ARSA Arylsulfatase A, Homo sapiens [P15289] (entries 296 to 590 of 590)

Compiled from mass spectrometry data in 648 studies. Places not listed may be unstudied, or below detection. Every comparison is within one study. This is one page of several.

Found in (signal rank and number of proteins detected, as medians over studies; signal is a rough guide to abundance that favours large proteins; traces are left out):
neural progenitor cells: no. 3500 of 5700 (1 study)
PANC-1 cells: no. 4100 of 7800 (3 studies, 3500 to 5900)
brain organoids (Homo sapiens with Oropouche virus): no. 3300 of 5200 (1 study)
high-grade glioma: no. 3100 of 4600 (1 study)
PC-3 cells: no. 3800 of 6900 (3 studies, 3400 to 5200)
heart left ventricle: no. 3800 of 6800 (2 studies, 2500 to 5200)
neurons: no. 3500 of 5800 (1 study)
N/TERT keratinocytes: no. 3200 of 4700 (1 study)
double-positive cells: no. 3600 of 5800 (1 study)
BT40 cells: no. 3200 of 4600 (1 study)
HPAC cells: no. 3700 of 6100 (1 study)
Jurkat cells: no. 3900 of 6800 (3 studies, 3800 to 4400)
Capan-2 cells: no. 3300 of 4900 (1 study)
fibroblasts (Homo sapiens with Murine respirovirus): no. 4100 of 7300 (1 study)
vertebra bone marrow: no. 3600 of 5400 (1 study)
Merkel cell carcinoma xenograft tumor (Homo sapiens with Mus musculus): no. 5000 of 11000 (1 study)
A549 cells: no. 4300 of 8000 (10 studies, middle half 3800 to 5200)
T47D cells: no. 4000 of 6900 (1 study)
iPSC-derived cardiac cells: no. 4000 of 6800 (1 study)
OPM-2 cells: no. 4400 of 8100 (1 study)
Ewing sarcoma xenograft tumors (Homo sapiens with Mus musculus): no. 3700 of 5600 (1 study)
memory T cells: no. 3700 of 5500 (1 study)
gastric cancer cell lines: no. 4300 of 7500 (1 study)
MIA PaCa-2 cells: no. 3900 of 6100 (1 study)
luminal progenitor cells: no. 3800 of 5800 (1 study)
HEK293 cells: no. 4400 of 7600 (16 studies, middle half 3600 to 4700)
RKO cells: no. 3900 of 5900 (1 study)
right atrium: no. 3700 of 5300 (1 study)
transplanted colon organoids: no. 4200 of 6700 (1 study)
giant cell tumor of bone cells: no. 4300 of 7000 (1 study)
A549 cells (Homo sapiens with Influenza A virus): no. 4800 of 8800 (2 studies, 4700 to 4900)
BJ-5ta cells: no. 4100 of 6400 (1 study)
tumor: no. 4100 of 6200 (1 study)
A-498 cells: no. 4400 of 7400 (1 study)
colorectal cancer organoids: no. 4100 of 6300 (2 studies, 3800 to 4300)
SW480 cells: no. 4700 of 8200 (4 studies, 3100 to 5600)
embryonic stem cells: no. 5000 of 9200 (2 studies, 4800 to 5100)
QBI-293 cells: no. 4300 of 7000 (1 study)
Caco-2 cells (Homo sapiens with Severe acute respiratory syndrome coronavirus 2): no. 4400 of 7400 (1 study)
COR-L24 cells: no. 4800 of 8500 (1 study)
K562 cells: no. 4500 of 7500 (4 studies, 4000 to 5300)
HFFF-TERT fibroblasts (Homo sapiens with Human betaherpesvirus 5): no. 4600 of 7800 (1 study)
MCF10A cells: no. 4300 of 6800 (2 studies, 3800 to 4900)
OCI-AML2 cells: no. 4100 of 6100 (1 study)
iPSC-derived midbrain progenitor cells: no. 4300 of 6700 (1 study)
LNCaP AI cells: no. 4400 of 6700 (1 study)
cultured cancer cells: no. 4900 of 8300 (1 study)
telencephalic organoids: no. 4100 of 5900 (1 study)
Caco-2 cells: no. 4600 of 7400 (1 study)
colon organoids: no. 4600 of 7500 (1 study)
cancer cell lines: no. 4400 of 6600 (1 study)
WM239A cells: no. 4600 of 7200 (1 study)
HEK293T cells: no. 4900 of 8100 (5 studies, 3400 to 5700)
BT-474 cells: no. 4900 of 8000 (2 studies, 3100 to 6700)
BT-549 cells: no. 4600 of 7000 (1 study)
MDA-MB-468 cells: no. 5200 of 8800 (2 studies, 4200 to 6100)
SW620 cells: no. 4900 of 7900 (1 study)
SK-N-BE(2) cells: no. 4900 of 7600 (1 study)
renal proximal tubular epithelial cells: no. 5000 of 7500 (1 study)
renal proximal tubular epithelial cells (Homo sapiens with BK polyomavirus): no. 5000 of 7500 (1 study)
glioma stem cells: no. 5300 of 8500 (2 studies, 4200 to 6400)
GSC456 glioblastoma stem cells: no. 4800 of 7000 (1 study)
LS1034 cells: no. 5100 of 7900 (1 study)
HMy2.C1R cells: no. 5100 of 7700 (1 study)
HAP1 cells: no. 4900 of 7100 (1 study)
HT-1080 cells: no. 5400 of 8500 (2 studies, 5200 to 5700)
iPSC-derived neuronal cells: no. 5200 of 7600 (1 study)
KYSE-270 cells: no. 5400 of 8300 (1 study)
MDA-MB-231 cells: no. 5000 of 7200 (2 studies, 3500 to 6500)
D283 Med cells: no. 5800 of 9600 (1 study)
SW1463 cells: no. 5500 of 8600 (1 study)
Huh7 cells (Homo sapiens with Severe acute respiratory syndrome coronavirus 2): no. 5200 of 7600 (1 study)
PSN1 cells: no. 5700 of 8900 (1 study)
foreskin fibroblasts: no. 5800 of 9000 (1 study)
NCI-H1975 cells: no. 5400 of 7900 (1 study)
SEM cells: no. 5500 of 8100 (1 study)
SK-MEL-147 cells: no. 5500 of 8000 (1 study)
Flp-In T-REx 293 cells: no. 5700 of 8300 (1 study)
T-REx-293 cells: no. 5900 of 8900 (1 study)
lymphoma cell lines: no. 6000 of 9100 (1 study)
LPS141 cells: no. 5700 of 8200 (1 study)

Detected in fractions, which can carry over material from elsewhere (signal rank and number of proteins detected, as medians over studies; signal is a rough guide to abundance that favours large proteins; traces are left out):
OMM2.5 cells, extracellular vesicles: no. 27 of 1600 (1 study)
liver, mitochondria: no. 78 of 480 (1 study)
MIA PaCa-2 cells, culture medium: no. 130 of 1100 (1 study)
A549 cells, late endosomes (Homo sapiens with Influenza A virus): no. 410 of 7200 (1 study)
IMR-90 cells, lysosomes: no. 180 of 1300 (1 study)
engineered vascular tissue, soluble extract: no. 500 of 8100 (1 study)
PANC-1 cells, culture medium: no. 200 of 1200 (1 study)
urine, extracellular vesicles: no. 370 of 2200 (4 studies, 170 to 640)
nasal epithelial cells, mucus: no. 570 of 4000 (1 study)
DiFi cells, supermeres: no. 300 of 1100 (2 studies, 150 to 460)
myotubes, culture medium: no. 470 of 2500 (1 study)
mesenchymal stromal cells, extracellular vesicles: no. 460 of 2200 (1 study)
adipocytes, culture medium: no. 400 of 1600 (1 study)
HEK293T cells, lysosomes: no. 560 of 2700 (1 study)
bronchial epithelial cells, mucus: no. 780 of 4000 (1 study)
LS1034 cells, culture medium: no. 960 of 5700 (1 study)
U2OS cells, mitochondrial membranes: no. 780 of 3600 (1 study)
angular gyrus, sarkosyl-insoluble fraction: no. 840 of 4000 (1 study)
A549 cells, early endosomes (Homo sapiens with Influenza A virus): no. 1500 of 7400 (1 study)
K562 cells, lysosomes: no. 1100 of 3700 (1 study)
metastatic melanoma tissue, extracellular vesicles: no. 1400 of 6000 (1 study)
hippocampus, lysis buffer extract: no. 1300 of 4300 (1 study)
IMR-90 cells, soluble fraction: no. 1800 of 7100 (1 study)
HEK293F cells, cytoplasm: no. 1700 of 5700 (1 study)

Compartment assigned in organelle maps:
lysosome: U2OS cells, Flp-In 293 cells, MRC-5 cells, fibroblasts, HFFF2 cells, liver, HEK293 cells, SGBS adipocytes, SGBS preadipocytes, iNeurons, A549 cells

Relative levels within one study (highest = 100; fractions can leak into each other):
HCC1569 cells 100, HCC70 cells 37, LCC2 cells 33, SK-BR-3 cells 31, down to MCF7 cells 20
MDA-MB-453 cells 100, SUM185PE cells 93, HCC1937 cells 69, MDA-MB-468 cells 53, down to MDA-MB-231 cells 38
foreskin fibroblasts 100, embryoid bodies 79, embryonic stem cells 42
G-361 cells 100, SK-MEL-3 cells 100, RPMI-7951 cells 42, A375 cells 27, down to SH-4 cells 14
TALL-104 cells 100, Kasumi-10 cells 67, CCRF-CEM cells 50, COG-LL-394h cells 49, down to NALM-16 cells 7
TT cells 100, COR-L24 cells 15, KYSE-270 cells 9, SU.86.86 cells 1
iPSC-derived endothelial cells 100, HUVEC 55, induced pluripotent stem cells 21
SNU-387 cells 100, HepG2 cells 52, Huh7 cells 43, HuH-6 cells 33, down to SNU-182 cells 5
HepG2 cells 100, GAMG cells 37, LNCaP cells 32, U2OS cells 23, down to K562 cells 3
SNU-387 cells 100, HepG2 cells 53, Huh7 cells 44, Huh-6 cells 33, down to PH5CH-LTm cells 3
NCI-H1437 cells culture medium 100, NCI-H1975 cells culture medium 97, NCI-H23 cells culture medium 43
astrocytes 100, GIN31 cells 43, GIN28 cells 42, GIN8 cells 24
MOLM-16 cells 100, NOMO-1 cells 58, K562 cells 49

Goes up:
6 Gy irradiation (48 h) vs untreated, in PBRM1 knockout cells [human 1BR3-hTERT immortalized fibroblasts]: 2.2× (n=2)
long-term zinc treatment vs untreated [human 22Rv1 prostate cancer cells]: 2.5× (n=3)
22Rv1 prostate cancer cells vs benign RWPE-1 cells, both in MEM [human 22Rv1 prostate cancer cells vs human RWPE-1 benign prostate epithelial cells]: 4.1× (n=3)
gefitinib (48 h) vs untreated, both with control siRNA [human A431 epidermoid carcinoma cells]: 1.7× (n=3)
bleomycin (60 ug/mL, 72 h) vs DMSO control [human A549 lung adenocarcinoma cells]: 1.8× (n=5)
cisplatin vs dimethylformamide vehicle [human A549 lung carcinoma cells]: 1.6× (n=5)
term vs second trimester gestation [extracellular vesicles isolated from human amniotic fluid]: 3× (n=6)
osteogenic induction for 14 days vs growth medium (day 0), mock control cells [human ASC/TERT1 adipose-derived mesenchymal stem cells carrying an empty vector]: 2.7× (n=3)
osteogenic induction for 14 days vs growth medium (day 0), control shRNA cells [human ASC/TERT1 adipose-derived mesenchymal stem cells carrying a control shRNA vector]: 1.7× (n=3)
ARDS vs healthy control [sorted CD14++CD16- classical blood monocytes of adults]: 3.1× (n=4)
100 µM paraquat (24 h) vs untreated [primary human brain microvascular endothelial cells expanded in culture]: 11× (n=3)
hESC-macrophage engraftment vs no macrophages, day 14 [engineered cardiac microtissues from human embryonic stem cell-derived cardiomyocytes and fibroblasts]: 1.6× (n=9)
day 43 vs day 0 of differentiation [human cerebral organoids derived from stem cells]: 1.5× (n=4)
day 70 vs day 0 of differentiation [human cerebral organoids derived from stem cells]: 2× (n=4)
day 120 vs day 0 of differentiation [human cerebral organoids derived from stem cells]: 2.2× (n=4)
doxycycline-induced EWSR1-FLI1 knockdown vs untreated [human CHLA-10 Ewing sarcoma cells with doxycycline-inducible EWSR1-FLI1 shRNA]: 2.1× (n=3)
cortical organoids (IDMA medium) vs undifferentiated iPSCs [10-week cortical organoids differentiated from human induced pluripotent stem cells vs human induced pluripotent stem cells (UCLiOO017-A-1 line)]: 4.4× (n=3)
cortical organoids (BrainPhys medium) vs undifferentiated iPSCs [10-week cortical organoids differentiated from human induced pluripotent stem cells vs human induced pluripotent stem cells (UCLiOO017-A-1 line)]: 6.8× (n=3)
14 days of differentiation (PBS) vs undifferentiated [human neural stem cells differentiated in culture for 14 days vs human neural stem cells in culture]: 1.7× (n=3)
30 days of differentiation vs undifferentiated stem cells [human neocortex-derived neuroepithelial stem cell cultures]: 6.7× (n=3)
60 days of differentiation vs undifferentiated stem cells [human neocortex-derived neuroepithelial stem cell cultures]: 13× (n=3)
90 days of differentiation vs undifferentiated stem cells [human neocortex-derived neuroepithelial stem cell cultures]: 7.4× (n=3)
120 days of differentiation vs undifferentiated stem cells [human neocortex-derived neuroepithelial stem cell cultures]: 13× (n=2)
embryoid body differentiation vs undifferentiated stem cells [embryoid bodies differentiated from human H9 embryonic stem cells vs human H9 embryonic stem cells]: 1.4× (n=3)
embryoid body differentiation vs undifferentiated stem cells [embryoid bodies differentiated from human HS980 embryonic stem cells vs human HS980 embryonic stem cells]: 1.9× (n=3)
5 µM FRB56 vs untreated [patient-derived GNS166 glioma stem cells cultured as adherent neural stem cell cultures]: 1.8× (n=4)
YRDC knockdown vs control knockdown, both in high threonine medium [human GSC456 glioblastoma stem cells]: 2.3× (n=4)
gefitinib-resistant HCC827/GR vs parental HCC827 [human HCC827 lung adenocarcinoma cells]: 2× (n=3)
TGFB1 (10 ng/mL, 48 h) vs untreated [human HCCLM3 hepatocellular carcinoma cells]: 2.7× (n=3)
E326K GCase overexpression vs empty vector [human Flp-In T-REx HEK293 cells inducibly expressing V5-FLAG-tagged GCase or empty vector]: 1.3× (n=2)
ATP5F1B knockout vs wild type [human HEK293 cells]: 2.1× (n=3)
SDHA knockout vs control [human HEK293 cells]: 2× (n=3)
hypoxia (1% O2, 1 week) vs normoxia (21% O2) [human HEK293 wild-type cells]: 1.6× (n=3)
chronic heat stress 39 °C for 4 days vs 37 °C, wild type [human HEK293T cells]: 2.3× (n=3)
chronic heat stress 39 °C for 4 days vs 37 °C, Hsp90α knockout [human HEK293T cells]: 2.8× (n=3)
chronic heat stress 39 °C for 4 days vs 37 °C, Hsp90β knockout [human HEK293T cells]: 3.6× (n=3)
DMAC1 knockout vs wild type [human HEK293T cells]: 1.9× (n=3)
NDUFA8 knockout vs wild type [human HEK293T cells]: 1.6× (n=3)
NDUFAF1 knockout vs wild type [human HEK293T cells]: 1.5× (n=3)
14 days on 2D polystyrene vs day 0 [CD34-positive hematopoietic stem cells from mobilized peripheral blood of healthy donors, expanded in vitro]: 1.5× (n=4)
PNPLA3-I148M vs wild-type PNPLA3, both treated with oleic acid for 16 h [human Hep3B hepatoma cells with endogenous PNPLA3 (HiBiT-tagged)]: 1.4× (n=8)
sodium butyrate (0.5 mM, 5 days) vs undifferentiated [human HL-60 clone 15 cells]: 2× (n=4)
sodium butyrate plus IL-5 (5 days) vs undifferentiated [human HL-60 clone 15 cells]: 1.6× (n=4)
ionizing radiation-induced senescence vs proliferating cells [human hTERT RPE-1 retinal pigment epithelial cells]: 4× (n=4)
replicative senescent vs proliferative [NP-40-soluble fraction of human IMR90 lung fibroblasts]: 1.8× (n=4)
replicative senescent vs proliferative, both ATP-supplemented [NP-40-soluble fraction of human IMR90 lung fibroblasts]: 2× (n=4)
replicative senescent vs proliferative [total lysate of human IMR90 lung fibroblasts]: 1.7× (n=4)
Inflachromene (5 days) vs untreated [proliferative early-passage human IMR90 lung fibroblasts]: 2.2× (n=3)
serum starvation (0.01% FBS, 1 day) vs complete medium [proliferative early-passage human IMR90 lung fibroblasts]: 1.8× (n=3)
replicative senescent vs proliferative cells [human IMR90 lung fibroblasts]: 1.5× (n=4)
replicative senescence vs proliferative [human IMR90 lung fibroblasts]: 1.5× (n=4)
replicative senescence vs proliferative, both treated with 8 uM Bortezomib for 4 h [human IMR90 lung fibroblasts]: 1.5× (n=4)
induced hepatocytes vs iPSCs, both control [induced hepatocytes differentiated from human iPSCs in culture vs human induced pluripotent stem cells]: 5× (n=5)
Ngn2-induced neurons (18 days) vs hiPSCs [human hiPSC-derived Ngn2-induced neurons vs human hiPSCs]: 9.6× (n=2)
differentiation time point 10 vs time point 1 [human iPSC-derived NGN2-induced glutamatergic neurons]: 5.6× (n=2)
day 2 vs day 0 of neuronal differentiation [H9 human embryonic stem cells differentiating into induced neurons by NGN2 induction]: 1.7× (n=2)
day 4 vs day 0 of neuronal differentiation [H9 human embryonic stem cells differentiating into induced neurons by NGN2 induction]: 2.2× (n=2)
day 6 vs day 0 of neuronal differentiation [H9 human embryonic stem cells differentiating into induced neurons by NGN2 induction]: 2.4× (n=2)
day 8 vs day 0 of neuronal differentiation [H9 human embryonic stem cells differentiating into induced neurons by NGN2 induction]: 3× (n=2); this study has 2 more such comparisons
9 days of differentiation vs undifferentiated iPSCs [human iPSC-derived NGN2-induced glial-free excitatory neurons (igNeurons) differentiated from iPSCs]: 2× (n=3)
day 40 neurons vs undifferentiated iPSCs [human iPSC-derived NGN2-induced glial-free excitatory neurons (igNeurons) differentiated from iPSCs]: 2.5× (n=3)
day 7 of neuronal induction vs undifferentiated iPSCs [human iPSC-derived cells carrying doxycycline-inducible NGN2, cultured feeder-free]: 5.8× (n=3)
day 14 of neuronal induction vs undifferentiated iPSCs [human iPSC-derived cells carrying doxycycline-inducible NGN2, cultured feeder-free]: 6.3× (n=3)
day 60 vs day 5 of maturation, wild type [human iPSC-derived cardiomyocytes]: 4× (n=3)
day 60 vs day 5 of maturation, cTnC D65A mutant [human iPSC-derived cardiomyocytes]: 3.8× (n=3)
iPSC-derived endothelial cells (day 21) vs undifferentiated iPSCs [human iPSC-derived endothelial cells vs human induced pluripotent stem cells]: 5× (n=3)
day 17 of differentiation vs day 0 [human induced pluripotent stem cells differentiated into keratinocytes in culture]: 11× (n=5)
day 3 of neuronal differentiation vs undifferentiated iPSCs [human KOLF2.1J iPSCs differentiated into neurons in culture]: 2.7× (n=5)
day 7 of neuronal differentiation vs undifferentiated iPSCs [human KOLF2.1J iPSCs differentiated into neurons in culture]: 5.7× (n=5)
day 10 of neuronal differentiation vs undifferentiated iPSCs [human KOLF2.1J iPSCs differentiated into neurons in culture]: 7.1× (n=5)
day 14 of neuronal differentiation vs undifferentiated iPSCs [human KOLF2.1J iPSCs differentiated into neurons in culture]: 6.9× (n=5); this study has 2 more such comparisons
day 4 of differentiation vs day 0 iPSCs [human Ff-I01 iPSCs differentiated into hepatocyte-like cells in 2D culture]: 1.6× (n=2)
day 7 of differentiation vs day 0 iPSCs [human Ff-I01 iPSCs differentiated into hepatocyte-like cells in 2D culture]: 1.8× (n=3)
day 9 of differentiation vs day 0 iPSCs [human Ff-I01 iPSCs differentiated into hepatocyte-like cells in 2D culture]: 2.6× (n=3)
day 11 of differentiation vs day 0 iPSCs [human Ff-I01 iPSCs differentiated into hepatocyte-like cells in 2D culture]: 3.4× (n=3); this study has 3 more such comparisons
apical-out suspension culture vs Matrigel culture, both in differentiation medium for 6 days [human jejunal enteroids derived from adult stem cells]: 2× (n=4)
MYLIP knockdown vs non-targeting control [lysosomes isolated by Lyso-IP from human K562 CRISPRi cells (total lysosomal extract)]: 1.6× (n=3)
hepatocellular carcinoma tumor vs adjacent non-tumorous liver [immune cell-depleted cell pellets (tumor, hepatocyte and stromal cells) from liver tissue of patients with hepatocellular carcinoma]: 2.3× (n=29)
severe alcohol-related hepatitis vs healthy liver [RIPA-soluble protein fraction of human liver tissue]: 2.1× (n=11)
LNCaP prostate cancer cells vs benign RWPE-1 cells, both in MEM [human LNCaP prostate cancer cells vs human RWPE-1 benign prostate epithelial cells]: 2.9× (n=3)
10 nM R1881 vs ethanol vehicle [human LNCaP cells grown in charcoal-stripped serum medium]: 2.2× (n=3)
compound T (48 h) vs DMSO [human LNCaP cells]: 1.6× (n=3)
day 15 of differentiation vs day 0, wild type [human LUHMES cells differentiated towards neurons in culture]: quantified only in WT day 15 (n=3)
CL1-5 cell line vs CL1-0 cell line [membrane proteins from human lung adenocarcinoma cell lines]: 6.3× (n=3)
STARD7 shRNA knockdown vs control shRNA [human MCF7 breast cancer cells]: 1.9× (n=3)
palbociclib (7 days) vs DMSO [serum-free culture medium of human MDA-MB-231 breast cancer cells]: 1.6× (n=3)
100 nM crenolanib vs DMSO control [human MOLM-14 acute myeloid leukemia cells]: 1.4× (n=3)
ONECUT2 induction with doxycycline vs uninduced [human NCI-H510 small cell lung cancer cells with doxycycline-inducible ONECUT2]: 7.9× (n=4)
doxycycline-induced CDS2 knockout vs DMSO vehicle [human OMM2.5 uveal melanoma cells expressing Cas9 with a doxycycline-inducible CDS2 sgRNA]: 1.8× (n=3)
MEK inhibitor (72 h) vs DMSO [human high-grade serous ovarian cancer cells]: 1.7× (n=3)
RMC-7977 (168 h) vs DMSO [human PANC-1 pancreatic cancer cells]: 1.8× (n=3)
5 uM brequinar (24 h) vs DMSO [human PaTu-8988T pancreatic cancer cells]: 1.5× (n=3)
PC3 prostate cancer cells vs benign RWPE-1 cells, both in MEM [human PC3 prostate cancer cells vs human RWPE-1 benign prostate epithelial cells]: 1.8× (n=3)
castration-resistant LNCaP-AI vs hormone-naive LNCaP tumours [orthotopic tumours from human LNCaP prostate cancer cells grown in the prostate of male nude mice]: 10× (n=3)
day 3 vs day 0 of neuronal induction, 2D culture [human ReNcell neural stem cells differentiated into neurons]: 2.6× (n=2)
day 8 vs day 0 of neuronal induction, 2D culture [human ReNcell neural stem cells differentiated into neurons]: 3.9× (n=2)
day 18 vs day 0 of neuronal induction, 2D culture [human ReNcell neural stem cells differentiated into neurons]: 4.2× (n=2)
day 3 vs day 0 of neuronal induction, 3D culture [human ReNcell neural stem cells differentiated into neurons]: 2.6× (n=2); this study has 2 more such comparisons
palbociclib 6 days vs 2 days [human RPE1 cells arrested in G1 with palbociclib]: 1.6× (n=3)
differentiated vs undifferentiated, wild type [human SH-SY5Y neuroblastoma cells]: 2.8× (n=3)
heterozygous USP7 knockout vs wild type, differentiated [human SH-SY5Y neuroblastoma cells]: 1.9× (n=3)
FT671 vs DMSO, undifferentiated [human SH-SY5Y neuroblastoma cells]: 2.9× (n=3)
retinoic acid in 10% FBS for 6 days vs undifferentiated [human SH-SY5Y neuroblastoma cells]: 3.4× (n=3)
retinoic acid then retinoic acid plus TPA in 10% FBS for 6 days vs undifferentiated [human SH-SY5Y neuroblastoma cells]: 4.2× (n=3)
retinoic acid in 3% FBS for 6 days vs undifferentiated [human SH-SY5Y neuroblastoma cells]: 3× (n=3)
retinoic acid then retinoic acid plus TPA in 3% FBS for 6 days vs undifferentiated [human SH-SY5Y neuroblastoma cells]: 4× (n=3)
differentiation for 10 days vs undifferentiated, wild type [human SH-SY5Y neuroblastoma cells]: 2.3× (n=3)
3D culture vs 2D culture [human SK-HEP-1 hepatocellular carcinoma cells]: 1.6× (n=4)
abrocitinib 4 weeks vs before treatment, lesional skin [skin tape strips from adults with moderate-to-severe atopic dermatitis, abrocitinib arm]: 2× (n=11)
DOT1L inhibitor plus EZH2 inhibitor vs DMSO [human SU-DHL-6 diffuse large B cell lymphoma cells]: 1.5× (n=4)
MZ1-resistant vs parental [human SUM159 breast cancer cells]: 1.9× (n=4)
PMA-differentiated M0 macrophages vs undifferentiated THP-1 monocytes [PMA-differentiated human THP-1 macrophages vs human THP-1 cells]: 3.5× (n=3)
temozolomide for 3 days vs untreated [human U251 glioblastoma cells under continuous temozolomide treatment]: 1.7× (n=5)
temozolomide for 6 days vs untreated [human U251 glioblastoma cells under continuous temozolomide treatment]: 2.5× (n=5)
temozolomide for 10 days vs untreated [human U251 glioblastoma cells under continuous temozolomide treatment]: 2.2× (n=5)
temozolomide for 13 days vs untreated [human U251 glioblastoma cells under continuous temozolomide treatment]: 2.1× (n=5)
1 nM R1881 for 28 h vs DMSO [human VCaP prostate cancer cells after 2 days in hormone-deprived medium]: 1.7× (n=3)
TA shRNA knockdown vs no knockdown, both with doxycycline for 9 days [human WaGa Merkel cell carcinoma cells]: quantified only in TA knockdown (n=3)
etoposide-resistant WERI-ETOR vs parental WERI-RB1 [human WERI-RB1 retinoblastoma cells]: 2× (n=5)
GRASP55 knockout vs wild type [secreted proteins in culture medium of human WI-26 fibroblasts]: 1.9× (n=4)
aging vs control [human WI-38 fibroblast cells]: 2.8×

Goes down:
3D culture vs 2D culture [human C3A hepatocellular carcinoma cells]: 3× (n=3)
primary colorectal cancer tumour vs normal colon tissue [formalin-fixed paraffin-embedded tissue from colorectal cancer patients]: 2.1× (n=16)
primary colorectal carcinoma vs normal adjacent mucosa [colon tissue of patients with metastatic colorectal cancer]: 2.5× (n=4)
colorectal cancer tumor vs adjacent normal tissue [colon tissue from colorectal cancer patients]: 2.1× (n=45)
colorectal adenocarcinoma vs matched benign colonic mucosa [colorectal adenocarcinoma tissue of colorectal cancer patients vs colonic mucosa of colorectal cancer patients]: 2.5× (n=15)
1% O2 vs 20% O2 for 7 days [primary human coronary artery endothelial cells cultured for 7 days]: 2.1× (n=5)
conversion into adipocyte-like cells vs non-converted fibroblasts [normal human dermal fibroblasts cultured in vitro]: 2× (n=6)
neoplastic parenchyma vs histologically healthy acinar parenchyma [microdissected parenchymal regions of pancreas from pancreatic ductal adenocarcinoma patients]: 7× (n=9)
MG132 vs DMSO in complete medium [human HEK293T cells]: 2.4× (n=4)
MG132 vs DMSO in cysteine-free medium [human HEK293T cells]: 1.6× (n=4)
NCGC-6782 (1 µM, 24 h) vs DMSO [human HT-1080 cells]: 1.7× (n=4)
iPSC 201B7 vs parental dermal fibroblasts [human induced pluripotent stem cells 201B7 vs human dermal fibroblasts HDF1388 in culture]: 8.5× (n=3)
ATP6V1E1 knockdown vs non-targeting control [lysosomes isolated by Lyso-IP from human K562 CRISPRi cells (total lysosomal extract)]: 2.9× (n=3)
liver metastasis vs normal adjacent colon mucosa [liver tissue of patients with metastatic colorectal cancer vs colon tissue of patients with metastatic colorectal cancer]: 3.1× (n=4)
stimulation (anti-CD3/CD28, IL-12, IL-18, 18 h) vs IL-2 only [IL-2 expanded human MAIT cells isolated from blood and cultured]: 1.7× (n=4)
M1 polarization (LPS + IFN-gamma) vs M2 polarization (IL-4 + IL-13) [in vitro polarized macrophages derived from blood monocytes of healthy donors]: 2.5× (n=3)
pancreatic ductal adenocarcinoma vs normal [formalin-fixed paraffin-embedded pancreas tissue from people]: 2.4× (n=9)
signet ring carcinoma cells vs non-cancerous epithelial cells [laser-microdissected cells from formalin-fixed prostate tissue of a patient with signet ring cell carcinoma]: 3.2× (n=3)
JNJ-64619178 plus indisulam (96 h) vs DMSO [human PSN1 pancreatic cancer cells]: 2× (n=8)
48 h after enzymatic dissociation vs undissociated monolayer [human induced pluripotent stem cell-derived retinal pigment epithelium monolayers]: 1.7× (n=3)
HFrEF without right ventricular dysfunction vs non-failing donor hearts [right ventricular myocardium of human hearts]: 1.7× (n=10)
enlarged cells vs contact-inhibited cells, both in palbociclib for 6 days [human RPE1 cells arrested in G1 with palbociclib]: 2.1× (n=3)
500 nM decitabine vs untreated [human SKOV3-IP1 ovarian cancer cells]: 1.7× (n=3)
hTERT and SV40 T antigen immortalized vs parental [human TIG-3 diploid fibroblasts and lines derived from them]: 1.8× (n=4)
c-Myc transformed vs immortalized parent line [human TIG-3 diploid fibroblasts and lines derived from them]: 1.8× (n=4)
H-RAS G12V transformed vs immortalized parent line [human TIG-3 diploid fibroblasts and lines derived from them]: 1.5× (n=4)
temozolomide for 21 days vs untreated [human U251 glioblastoma cells under continuous temozolomide treatment]: 1.6× (n=5)
32 °C vs 37 °C in non-silencing control cells [human U-2 OS osteosarcoma cells]: 2.1× (n=4)
32 °C vs 37 °C in CPSF6 knockdown cells [human U-2 OS osteosarcoma cells]: 2.1× (n=4)
CKD stage 5 vs healthy controls [urine of adult people]: 20× (n=6)
CKD stage 5 vs CKD stage 1 [urine of adult people]: 19× (n=9)
recipients 4 weeks after transplantation vs donors before transplantation [urine of people in living kidney transplantation]: 1.8× (n=23)

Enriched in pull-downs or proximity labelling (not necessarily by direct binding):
TMEM192-HA Lyso-IP of wild type cells vs cells without HA tag [anti-HA Lyso-IP from human ARPE19 cells]: quantified only in wild type (n=4)
TMEM192-3xHA vs TMEM192-2xFLAG IP, in parental cells [lysosome immunoprecipitations from human 293T cells expressing tagged TMEM192]: quantified only in PAR HA LysoIP (n=4)
TMEM192-3xHA vs TMEM192-2xFLAG IP, in TECPR2 mutant cells [lysosome immunoprecipitations from human 293T cells expressing tagged TMEM192]: quantified only in MUT HA LysoIP (n=4)
biotinylated glycoproteins vs non-biotinylated background, TECPR2 mutant cells [cell surface of human 293T cells]: quantified only in MUT surface (n=4)
3D spheres enriched for cancer stem cells vs adherent 2D culture [primary high-grade serous ovarian cancer cells derived from patient ascites and cultured ex vivo]: 4.9× (n=10)

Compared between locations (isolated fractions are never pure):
late vs early endosomes, infected without amphotericin B [Homo sapiens A549 cells]: 5.5× higher (n=3)
blood outgrowth endothelial cells vs umbilical vein endothelial cells, both untreated [Homo sapiens]: 2.6× higher (n=3)
density fraction 8 vs fraction 1 [extracellular vesicles isolated by density gradient from postmortem brain tissue of individuals with Alzheimer's disease]: 2.9× lower (n=5)
cancer-associated fibroblasts vs cancer cell lines [Homo sapiens]: 6.9× higher (n=3)
nucleus vs cytosol, resting cells [Homo sapiens CD4+ T cells]: 3.8× lower (n=3)
membrane/organelle fraction vs cytosol, resting cells [Homo sapiens CD4+ T cells]: 1.7× lower (n=3)
exomeres vs extracellular vesicle pellet, 2D culture [conditioned medium of human DiFi colorectal cancer cells]: quantified only in Exomere 2D (n=3)
supermeres vs extracellular vesicle pellet, 2D culture [conditioned medium of human DiFi colorectal cancer cells]: quantified only in Supermere 2D (n=3)
FOXJ1-positive vs FOXJ1-negative epithelium [laser-microdissected epithelial cells from human fallopian tube lesions and high-grade serous carcinoma]: 2.7× higher (n=25)
foreskin fibroblasts vs HS980 embryonic stem cells [Homo sapiens]: 2.4× higher (n=3)
nuclear fraction vs cytoplasmic fraction [Homo sapiens HEK293F cells]: quantified only in cytoplasm input (n=4)
HepG2 cells vs PH5CH hepatocytes [Homo sapiens]: 3.8× higher (n=3)
HUVECs vs iPSCs [Homo sapiens]: 2.7× higher (n=3)
nucleus vs whole cell input [human neural stem cells]: 2.1× lower (n=4)
nucleus vs cytosol [human neural stem cells]: 2.5× lower (n=4)
hSYN1::dTomato+ neurons vs SOX2::EGFP+ progenitors at day 120 [Homo sapiens]: 1.4× higher (n=3)
PC3 vs 22RV1 cells, both vehicle controls in full medium [Homo sapiens]: 2.8× lower (n=2)
skull vs pelvis [Homo sapiens]: 1.6× higher (n=15)